# XP_020944172.1, capZ-interacting protein isoform X1 in Sus scrofa

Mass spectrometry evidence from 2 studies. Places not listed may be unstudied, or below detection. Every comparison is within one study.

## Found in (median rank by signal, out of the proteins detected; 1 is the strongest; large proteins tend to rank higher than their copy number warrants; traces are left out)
- skeletal muscle (thigh) — no. 720 of 1700 (1 study)
- skeletal muscle (upper arm) — no. 800 of 1600 (1 study)
- skeletal muscle — no. 890 of 1800 (2 studies, 740 to 1000)